## Tobramycin versus untreated Pseudomonas aeruginosa LESlike1 at 2 h

The Liverpool epidemic strain-related cystic fibrosis isolate LESlike1 was exposed to tobramycin at its minimal inhibitory concentration for 2 h and compared with untreated cultures harvested at the same time. Tobramycin is an aminoglycoside that binds the 30S ribosomal subunit and causes mistranslation, which yields misfolded proteins. Whole-cell proteomes were measured by label-free mass spectrometry.

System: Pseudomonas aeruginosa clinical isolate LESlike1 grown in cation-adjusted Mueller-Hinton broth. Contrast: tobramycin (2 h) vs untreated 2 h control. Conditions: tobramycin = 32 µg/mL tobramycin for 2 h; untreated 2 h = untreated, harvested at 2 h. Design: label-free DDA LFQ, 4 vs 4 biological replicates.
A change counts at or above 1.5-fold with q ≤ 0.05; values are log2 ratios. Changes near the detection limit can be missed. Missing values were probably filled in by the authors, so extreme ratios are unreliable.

Of 2630 proteins compared, 10 were higher and 4 lower in “tobramycin” than in “untreated 2 h”.

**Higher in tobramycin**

| Gene | Description | Log2 fold change | Consistent replicates |
| --- | --- | --- | --- |
| ibpA | Heat-shock protein IbpA | +1.8 | 4/4 |
| grpE | Protein GrpE | +1.1 | 4/4 |
| hslU | ATP-dependent protease ATPase subunit HslU | +1.1 | 4/4 |
| htpG | Chaperone protein HtpG | +1.1 | 4/4 |
| dnaK | Chaperone protein DnaK | +1.1 | 4/4 |
| clpB | Chaperone protein ClpB | +1.0 | 4/4 |
| dnaJ | Chaperone protein DnaJ | +0.8 | 4/4 |
| dapB | 4-hydroxy-tetrahydrodipicolinate reductase | +0.7 | 4/4 |
| groEL | Chaperonin GroEL | +0.7 | 4/4 |
| ppk2 | GDP-polyphosphate phosphotransferase | +0.6 | 4/4 |

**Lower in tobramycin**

| Gene name | Description | Log2 fold change | Consistent replicates |
| --- | --- | --- | --- |
| PA0423 | UPF0312 protein PA0423 | -1.1 | 4/4 |
| PA3190 | Probable sugar-binding periplasmic protein | -0.9 | 4/4 |
| PA0315 | DUF4399 domain-containing protein | -0.8 | 4/4 |
| PA4675 | Ferric aerobactin receptor | -0.7 | 4/4 |

The proteins that rise are almost all chaperones and proteases of the heat-shock response: the small heat-shock protein IbpA, DnaK, DnaJ, GrpE, GroEL, HtpG, ClpB and HslU. This fits a cell dealing with misfolded proteins made by mistranslating ribosomes. The changes are modest in size.